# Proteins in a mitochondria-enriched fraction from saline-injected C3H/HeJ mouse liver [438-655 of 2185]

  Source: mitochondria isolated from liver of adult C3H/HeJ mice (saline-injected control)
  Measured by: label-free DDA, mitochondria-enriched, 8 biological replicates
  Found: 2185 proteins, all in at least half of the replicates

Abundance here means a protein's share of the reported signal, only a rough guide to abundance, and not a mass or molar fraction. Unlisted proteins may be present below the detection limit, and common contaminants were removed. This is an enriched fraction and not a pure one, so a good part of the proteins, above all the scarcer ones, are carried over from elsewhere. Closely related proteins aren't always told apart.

  Translocon-associated protein subunit alpha (Ssr1)	0.026%, annotated in: endoplasmic reticulum
  7-alpha-hydroxycholest-4-en-3-one 12-alpha-hydroxylase (Cyp8b1)	0.026%, annotated in: endoplasmic reticulum and microsome membrane
  NADH dehydrogenase [ubiquinone] 1 alpha subcomplex subunit 5 (Ndufa5)	0.026%, annotated in: mitochondrion
  Dynamin-like GTPase OPA1, mitochondrial (Opa1)	0.026%, annotated in: mitochondrion
  Large ribosomal subunit protein uL29 (Rpl35)	0.025%, annotated in: cytoplasm
  Peptidyl-prolyl cis-trans isomerase F, mitochondrial (Ppif)	0.025%, annotated in: mitochondrion
  Hydroxyacylglutathione hydrolase, mitochondrial (Hagh)	0.025%, annotated in: mitochondrion and cytoplasm
  Hepatic sodium/bile acid cotransporter (Slc10a1)	0.025%, annotated in: cell membrane
  Protein NDRG2 (Ndrg2)	0.025%, annotated in: cytoplasm and perinuclear region
  Adenylate kinase 4, mitochondrial (Ak4)	0.025%, annotated in: mitochondrion
  Large ribosomal subunit protein eL19 (Rpl19)	0.025%, annotated in: cytoplasm
  Very-long-chain enoyl-CoA reductase (Tecr)	0.025%, annotated in: endoplasmic reticulum
  Heme-binding protein 1 (Hebp1)	0.025%, annotated in: cytoplasm
  Mitochondrial proton/calcium exchanger protein (Letm1)	0.024%, annotated in: mitochondrion
  UDP-glucuronosyltransferase 1A6 (Ugt1a6)	0.024%, annotated in: microsome and endoplasmic reticulum
  Regucalcin (Rgn)	0.024%, annotated in: cytoplasm
  Dehydrogenase/reductase SDR family member 1 (Dhrs1)	0.024%, annotated in: endoplasmic reticulum
  Lysosome-associated membrane glycoprotein 2 (Lamp2)	0.024%, annotated in: lysosome and endosome membrane
  Nucleobindin-1 (Nucb1)	0.024%, annotated in: Golgi and cytoplasm
  Prenylcysteine oxidase 1 (Pcyox1)	0.024%, annotated in: lysosome
  ATP-dependent clpX-like chaperone, mitochondrial (Clpx)	0.024%, annotated in: mitochondrion
  Endoplasmic reticulum aminopeptidase 1 (Erap1)	0.023%, annotated in: endoplasmic reticulum
  Large ribosomal subunit protein uL14 (Rpl23)	0.023%, annotated in: cytoplasm
  Sodium/potassium-transporting ATPase subunit beta-1 (Atp1b1)	0.023%, annotated in: cell membrane and apical cell membrane
  Solute carrier family 2, facilitated glucose transporter member 2 (Slc2a2)	0.023%, annotated in: cell membrane
  Peroxisomal acyl-coenzyme A oxidase 1 (Acox1)	0.023%, annotated in: peroxisome
  Myosin-9 (Myh9)	0.023%, annotated in: cytoplasm and cytoskeleton
  Thioredoxin, mitochondrial (Txn2)	0.023%, annotated in: mitochondrion
  Inorganic pyrophosphatase 2, mitochondrial (Ppa2)	0.023%, annotated in: mitochondrion
  Glyoxylate reductase/hydroxypyruvate reductase (Grhpr)	0.023%
  Large ribosomal subunit protein eL43 (Rpl37a)	0.022%, annotated in: cytoplasm
  Large ribosomal subunit protein eL21 (Rpl21)	0.022%, annotated in: cytoplasm and cytosol
  Large ribosomal subunit protein eL18 (Rpl18)	0.022%, annotated in: cytoplasm and cytosol
  Ubiquinone biosynthesis protein COQ9, mitochondrial (Coq9)	0.021%, annotated in: mitochondrion
  Glycerate kinase (Glyctk)	0.021%, annotated in: cytoplasm
  Fatty acid synthase (Fasn)	0.021%, annotated in: cytoplasm and melanosome
  Ectonucleoside triphosphate diphosphohydrolase 5 (Entpd5)	0.021%, annotated in: endoplasmic reticulum and secreted
  Hydroxyacid-oxoacid transhydrogenase, mitochondrial (Adhfe1)	0.021%, annotated in: mitochondrion
  ATP synthase F(1) complex subunit epsilon, mitochondrial (Atp5f1e)	0.021%, annotated in: mitochondrion
  Mitochondrial dicarboxylate carrier (Slc25a10)	0.021%, annotated in: mitochondrion
  Glutaredoxin-related protein 5, mitochondrial (Glrx5)	0.021%, annotated in: mitochondrion
  Transport and Golgi organization protein 1 homolog (Mia3)	0.021%, annotated in: endoplasmic reticulum
  Fumarylacetoacetate hydrolase domain-containing protein 2A (Fahd2)	0.021%
  Transthyretin (Ttr)	0.021%, annotated in: secreted
  Prothrombin (F2)	0.021%
  3-oxoacyl-[acyl-carrier-protein] synthase, mitochondrial (Oxsm)	0.021%, annotated in: mitochondrion
  BOS complex subunit NCLN (Ncln)	0.02%, annotated in: endoplasmic reticulum
  Large ribosomal subunit protein eL20 (Rpl18a)	0.02%, annotated in: cytoplasm
  Radixin (Rdx)	0.02%, annotated in: cell membrane and cytoplasm
  Procathepsin L (Ctsl)	0.02%, annotated in: lysosome and apical cell membrane
  NADH dehydrogenase [ubiquinone] iron-sulfur protein 5 (Ndufs5)	0.02%, annotated in: mitochondrion
  Spectrin alpha chain, non-erythrocytic 1 (Sptan1)	0.02%, annotated in: cytoplasm and cytoskeleton
  Mitochondrial ornithine transporter 1 (Slc25a15)	0.02%, annotated in: mitochondrion
  NADH dehydrogenase [ubiquinone] 1 beta subcomplex subunit 8, mitochondrial (Ndufb8)	0.02%, annotated in: mitochondrion
  Isocitrate dehydrogenase [NAD] subunit alpha, mitochondrial (Idh3a)	0.02%, annotated in: mitochondrion
  Protein canopy homolog 2 (Cnpy2)	0.02%, annotated in: endoplasmic reticulum
  Large ribosomal subunit protein P1 (Rplp1)	0.02%
  Citramalyl-CoA lyase, mitochondrial (Clybl)	0.019%, annotated in: mitochondrion
  Hemoglobin subunit alpha (Hba)	0.019%
  Large ribosomal subunit protein eL34 (Rpl34)	0.019%, annotated in: cytoplasm and cytosol
  3 beta-hydroxysteroid dehydrogenase/Delta 5-->4-isomerase type 3 (Hsd3b3)	0.019%, annotated in: endoplasmic reticulum and mitochondrion
  Very-long-chain 3-oxoacyl-CoA reductase (Hsd17b12)	0.019%, annotated in: endoplasmic reticulum
  Mitochondrial glutamate carrier 1 (Slc25a22)	0.019%, annotated in: mitochondrion
  Basigin (Bsg)	0.019%, annotated in: cell membrane and photoreceptor inner segment
  Hydroxyproline dehydrogenase (Prodh2)	0.019%
  Protein NipSnap homolog 3B (Nipsnap3b)	0.019%, annotated in: cytoplasm and cytosol
  Glutathione S-transferase A3 (Gsta3)	0.019%, annotated in: cytoplasm
  Mannosyl-oligosaccharide glucosidase (Mogs)	0.019%, annotated in: endoplasmic reticulum
  Fibrinogen beta chain (Fgb)	0.019%, annotated in: secreted
  NADH dehydrogenase [ubiquinone] 1 beta subcomplex subunit 3 (Ndufb3)	0.018%, annotated in: mitochondrion
  Fructose-1,6-bisphosphatase 1 (Fbp1)	0.018%
  Asialoglycoprotein receptor 1 (Asgr1)	0.018%, annotated in: membrane
  Succinyl-CoA:glutarate CoA-transferase (Sugct)	0.018%, annotated in: mitochondrion
  Fumarylacetoacetase (Fah)	0.018%
  Mitochondrial-processing peptidase subunit alpha (Pmpca)	0.018%, annotated in: mitochondrion
  NADH dehydrogenase [ubiquinone] 1 alpha subcomplex subunit 2 (Ndufa2)	0.018%, annotated in: mitochondrion
  Acyl-protein thioesterase 1 (Lypla1)	0.018%, annotated in: cytoplasm and cell membrane
  Translocon-associated protein subunit delta (Ssr4)	0.018%, annotated in: endoplasmic reticulum
  Presequence protease, mitochondrial (Pitrm1)	0.018%, annotated in: mitochondrion
  S-adenosylmethionine synthase isoform type-1 (Mat1a)	0.018%
  Complex I assembly factor ACAD9, mitochondrial (Acad9)	0.018%, annotated in: mitochondrion
  Apolipoprotein C-III (Apoc3)	0.018%, annotated in: secreted
  Ubiquinone biosynthesis monooxygenase COQ6, mitochondrial (Coq6)	0.018%, annotated in: mitochondrion and Golgi
  Fatty-acid amide hydrolase 1 (Faah)	0.018%, annotated in: endoplasmic reticulum and Golgi
  NADH dehydrogenase [ubiquinone] flavoprotein 3, mitochondrial (Ndufv3)	0.018%, annotated in: mitochondrion
  Acyl carrier protein, mitochondrial (Ndufab1)	0.018%, annotated in: mitochondrion
  Transmembrane emp24 domain-containing protein 10 (Tmed10)	0.017%, annotated in: endoplasmic reticulum and Golgi
  Isocitrate dehydrogenase [NAD] subunit gamma 1, mitochondrial (Idh3g)	0.017%, annotated in: mitochondrion
  Apolipoprotein A-IV (Apoa4)	0.017%, annotated in: secreted
  Mitochondrial-processing peptidase subunit beta (Pmpcb)	0.017%, annotated in: mitochondrion
  NADH dehydrogenase [ubiquinone] 1 beta subcomplex subunit 10 (Ndufb10)	0.017%, annotated in: mitochondrion
  Small ribosomal subunit protein uS7 (Rps5)	0.017%, annotated in: cytoplasm and nucleus
  Estradiol 17-beta-dehydrogenase 2 (Hsd17b2)	0.017%, annotated in: endoplasmic reticulum
  Peptidyl-prolyl cis-trans isomerase FKBP2 (Fkbp2)	0.017%, annotated in: endoplasmic reticulum
  Regulator of microtubule dynamics protein 1 (Rmdn1)	0.017%, annotated in: cytoplasm and cytoskeleton
  Mesencephalic astrocyte-derived neurotrophic factor (Manf)	0.017%, annotated in: secreted and endoplasmic reticulum
  Small ribosomal subunit protein eS27-like (Rps27l)	0.017%
  Glutaminase liver isoform, mitochondrial (Gls2)	0.017%, annotated in: mitochondrion
  Serine protease inhibitor A3K (Serpina3k)	0.017%, annotated in: secreted
  Ribonuclease T2-A (Rnaset2a)	0.017%, annotated in: secreted and lysosome
  Acyl-CoA-binding domain-containing protein 5 (Acbd5)	0.017%, annotated in: peroxisome
  UDP-glucuronosyltransferase 3A2 (Ugt3a2)	0.016%, annotated in: membrane
  Cytochrome P450 7B1 (Cyp7b1)	0.016%, annotated in: endoplasmic reticulum and microsome membrane
  Cytochrome P450 4V2 (Cyp4v2)	0.016%, annotated in: endoplasmic reticulum
  Talin-1 (Tln1)	0.016%, annotated in: cell projection and ruffle membrane
  Catenin delta-1 (Ctnnd1)	0.016%, annotated in: cell junction and adherens junction
  Beta-2-glycoprotein 1 (Apoh)	0.016%, annotated in: secreted
  Cytochrome P450 2C50 (Cyp2c50)	0.016%, annotated in: endoplasmic reticulum and microsome membrane
  Small ribosomal subunit protein eS17 (Rps17)	0.016%, annotated in: cytoplasm and nucleus
  Small ribosomal subunit protein eS10 (Rps10)	0.016%, annotated in: cytoplasm and nucleus
  Malonyl-CoA decarboxylase, mitochondrial (Mlycd)	0.016%, annotated in: cytoplasm and mitochondrion
  Progranulin (Grn)	0.016%, annotated in: secreted and lysosome
  Peroxiredoxin-6 (Prdx6)	0.016%, annotated in: cytoplasm and lysosome
  ATP-dependent Clp protease proteolytic subunit, mitochondrial (Clpp)	0.016%, annotated in: mitochondrion
  NADH dehydrogenase [ubiquinone] 1 alpha subcomplex subunit 12 (Ndufa12)	0.016%, annotated in: mitochondrion
  Peroxisomal membrane protein PEX14 (Pex14)	0.016%, annotated in: peroxisome
  NADH dehydrogenase [ubiquinone] 1 alpha subcomplex subunit 13 (Ndufa13)	0.015%, annotated in: mitochondrion and nucleus
  Endoplasmic reticulum resident protein 29 (Erp29)	0.015%, annotated in: endoplasmic reticulum and melanosome
  Enoyl-[acyl-carrier-protein] reductase, mitochondrial (Mecr)	0.015%, annotated in: mitochondrion
  Protein FAM136A (Fam136a)	0.015%
  Lysosomal alpha-mannosidase (Man2b1)	0.015%, annotated in: lysosome
  Protein MIX23 (Mix23)	0.015%
  Myeloid-derived growth factor (Mydgf)	0.015%, annotated in: secreted and endoplasmic reticulum
  Unconventional myosin-Ib (Myo1b)	0.015%
  Lactoylglutathione lyase (Glo1)	0.015%
  Mitochondrial peptide methionine sulfoxide reductase (Msra)	0.015%, annotated in: mitochondrion and cytoplasm
  Cytochrome P450 2C37 (Cyp2c37)	0.015%, annotated in: endoplasmic reticulum and microsome membrane
  Calumenin (Calu)	0.015%, annotated in: endoplasmic reticulum and Golgi
  Prolow-density lipoprotein receptor-related protein 1 (Lrp1)	0.015%, annotated in: cell membrane and membrane
  Catenin alpha-1 (Ctnna1)	0.015%, annotated in: cytoplasm and cytoskeleton
  DnaJ homolog subfamily B member 11 (Dnajb11)	0.015%, annotated in: endoplasmic reticulum
  Large ribosomal subunit protein eL33 (Rpl35a)	0.015%, annotated in: cytoplasm
  Isoleucine--tRNA ligase, mitochondrial (Iars2)	0.015%, annotated in: mitochondrion
  NADH dehydrogenase [ubiquinone] iron-sulfur protein 7, mitochondrial (Ndufs7)	0.015%, annotated in: mitochondrion
  NAD(P)H-hydrate epimerase (Naxe)	0.015%, annotated in: mitochondrion and secreted
  Mitochondrial 2-oxoglutarate/malate carrier protein (Slc25a11)	0.014%, annotated in: mitochondrion
  von Willebrand factor A domain-containing protein 8 (Vwa8)	0.014%, annotated in: mitochondrion
  Methylglutaconyl-CoA hydratase, mitochondrial (Auh)	0.014%, annotated in: mitochondrion
  Histone H2B type 1-P (Hist1h2bp)	0.014%, annotated in: nucleus and chromosome
  Alpha-soluble NSF attachment protein (Napa)	0.014%, annotated in: cell membrane
  Thioredoxin reductase 2, mitochondrial (Txnrd2)	0.014%, annotated in: mitochondrion
  Aflatoxin B1 aldehyde reductase member 2 (Akr7a2)	0.014%, annotated in: mitochondrion and Golgi
  Integrin beta-1 (Itgb1)	0.014%, annotated in: cell membrane and cell projection
  UDP-glucuronosyltransferase 2A1 (Ugt2a1)	0.014%, annotated in: membrane
  Multiple coagulation factor deficiency protein 2 homolog (Mcfd2)	0.014%, annotated in: endoplasmic reticulum and Golgi
  L-2-hydroxyglutarate dehydrogenase, mitochondrial (L2hgdh)	0.014%, annotated in: mitochondrion
  Mitochondrial pyruvate carrier 2 (Mpc2)	0.014%, annotated in: mitochondrion
  Ubiquitin-like FUBI-ribosomal protein eS30 fusion protein (Fau)	0.014%, annotated in: nucleus and cytoplasm
  Peroxiredoxin-like 2A (Prxl2a)	0.014%, annotated in: cytoplasm and secreted
  Peroxisomal succinyl-coenzyme A thioesterase (Acot4)	0.013%, annotated in: peroxisome
  Acyl-CoA (8-3)-desaturase (Fads1)	0.013%, annotated in: endoplasmic reticulum and mitochondrion
  SEC14-like protein 2 (Sec14l2)	0.013%, annotated in: cytoplasm and nucleus
  Mitochondrial inner membrane m-AAA protease component AFG3L2 (Afg3l2)	0.013%, annotated in: mitochondrion
  Pyruvate dehydrogenase protein X component, mitochondrial (Pdhx)	0.013%, annotated in: mitochondrion
  Major urinary protein 1 (Mup1)	0.013%, annotated in: secreted
  Small ribosomal subunit protein eS24 (Rps24)	0.013%, annotated in: cytoplasm and nucleus
  Tartrate-resistant acid phosphatase type 5 (Acp5)	0.013%, annotated in: lysosome
  SEC14-like protein 4 (Sec14l4)	0.013%
  Kininogen-1 (Kng1)	0.013%, annotated in: secreted and extracellular space
  Dipeptidyl peptidase 4 (Dpp4)	0.013%, annotated in: secreted and cell membrane
  Maleylacetoacetate isomerase (Gstz1)	0.013%, annotated in: cytoplasm
  Mitochondrial import inner membrane translocase subunit TIM44 (Timm44)	0.013%, annotated in: mitochondrion
  Large ribosomal subunit protein eL36 (Rpl36)	0.013%, annotated in: cytoplasm and cytosol
  Phosphoglycerate kinase 1 (Pgk1)	0.013%, annotated in: cytoplasm and cytosol
  MICOS complex subunit MIC13 (Micos13)	0.013%, annotated in: mitochondrion
  Cytochrome P450 4A12A (Cyp4a12a)	0.013%, annotated in: endoplasmic reticulum and microsome membrane
  Quinone oxidoreductase (Cryz)	0.013%, annotated in: cytoplasm
  Translational activator of cytochrome c oxidase 1 (Taco1)	0.013%, annotated in: mitochondrion
  Antithrombin-III (Serpinc1)	0.013%, annotated in: secreted and extracellular space
  MICOS complex subunit Mic27 (Apool)	0.013%, annotated in: mitochondrion
  Serine--tRNA ligase, mitochondrial (Sars2)	0.013%, annotated in: mitochondrion
  Transducin beta-like protein 2 (Tbl2)	0.013%
  Methanethiol oxidase (Selenbp1)	0.013%, annotated in: nucleus and cytoplasm
  Phospholipase B-like 1 (Plbd1)	0.013%, annotated in: lysosome
  Thioredoxin domain-containing protein 12 (Txndc12)	0.012%, annotated in: endoplasmic reticulum
  Indolethylamine N-methyltransferase (Inmt)	0.012%, annotated in: cytoplasm
  Nucleoside diphosphate kinase B (Nme2)	0.012%, annotated in: cytoplasm and cell projection
  Serum paraoxonase/lactonase 3 (Pon3)	0.012%, annotated in: secreted and extracellular space
  Tubulin alpha-1C chain (Tuba1c)	0.012%, annotated in: cytoplasm and cytoskeleton
  Cystathionine gamma-lyase (Cth)	0.012%, annotated in: cytoplasm
  ADP-ribose glycohydrolase MACROD1 (Macrod1)	0.012%, annotated in: nucleus
  Retinol dehydrogenase 11 (Rdh11)	0.012%, annotated in: endoplasmic reticulum
  Bifunctional coenzyme A synthase (Coasy)	0.012%, annotated in: cytoplasm and mitochondrion
  Elongation factor G, mitochondrial (Gfm1)	0.012%, annotated in: mitochondrion
  ATP-dependent (S)-NAD(P)H-hydrate dehydratase (Naxd)	0.012%, annotated in: mitochondrion
  Cytochrome b-c1 complex subunit 9 (Uqcr10)	0.012%, annotated in: mitochondrion
  Stomatin (Stom)	0.012%, annotated in: cell membrane and cytoplasm
  NADH dehydrogenase [ubiquinone] 1 alpha subcomplex subunit 7 (Ndufa7)	0.012%, annotated in: mitochondrion
  Mitochondrial import inner membrane translocase subunit Tim9 (Timm9)	0.012%, annotated in: mitochondrion
  Beta-1-syntrophin (Sntb1)	0.012%, annotated in: cell membrane and sarcolemma
  Ras-related C3 botulinum toxin substrate 1 (Rac1)	0.012%, annotated in: cell membrane and melanosome
  NADH dehydrogenase [ubiquinone] 1 beta subcomplex subunit 7 (Ndufb7)	0.012%, annotated in: mitochondrion
  Dihydropteridine reductase (Qdpr)	0.012%
  Small ribosomal subunit protein uS12 (Rps23)	0.012%, annotated in: cytoplasm and cytosol
  Translocation protein SEC63 homolog (Sec63)	0.012%, annotated in: endoplasmic reticulum
  Phosphatidylinositol-glycan-specific phospholipase D (Gpld1)	0.012%, annotated in: secreted
  Vimentin (Vim)	0.012%, annotated in: cytoplasm and cytoskeleton
  Polyadenylate-binding protein 1 (Pabpc1)	0.012%, annotated in: cytoplasm and stress granule
  Alpha-N-acetylgalactosaminidase (Naga)	0.011%, annotated in: lysosome
  Endonuclease G, mitochondrial (Endog)	0.011%, annotated in: mitochondrion
  NADH dehydrogenase [ubiquinone] 1 beta subcomplex subunit 5, mitochondrial (Ndufb5)	0.011%, annotated in: mitochondrion
  Cytochrome P450 2C40 (Cyp2c40)	0.011%, annotated in: endoplasmic reticulum and microsome membrane
  PAT complex subunit CCDC47 (Ccdc47)	0.011%, annotated in: endoplasmic reticulum and rough endoplasmic reticulum membrane
  Fibronectin (Fn1)	0.011%, annotated in: secreted and extracellular space
  Nucleolin (Ncl)	0.011%, annotated in: nucleus and nucleolus
  Cofilin-1 (Cfl1)	0.011%, annotated in: nucleus and cytoplasm
  NPC intracellular cholesterol transporter 2 (Npc2)	0.011%, annotated in: secreted and endoplasmic reticulum
  Hemoglobin subunit beta-1 (Hbb-b1)	0.011%
  Large ribosomal subunit protein bL12m (Mrpl12)	0.011%, annotated in: mitochondrion
  Actin-related protein 2 (Actr2)	0.011%, annotated in: cytoplasm and cytoskeleton
  NADH dehydrogenase [ubiquinone] 1 alpha subcomplex subunit 11 (Ndufa11)	0.011%, annotated in: mitochondrion
  Ceruloplasmin (Cp)	0.011%, annotated in: secreted
  Oxaloacetate tautomerase FAHD1, mitochondrial (Fahd1)	0.011%, annotated in: mitochondrion and cytoplasm
  Lysosomal alpha-glucosidase (Gaa)	0.011%, annotated in: lysosome
  Polymerase delta-interacting protein 2 (Poldip2)	0.011%, annotated in: mitochondrion and nucleus
  Apolipoprotein A-II (Apoa2)	0.011%, annotated in: secreted
  Acyl-coenzyme A thioesterase 8 (Acot8)	0.011%, annotated in: peroxisome
  Peroxisomal membrane protein 2 (Pxmp2)	0.011%, annotated in: peroxisome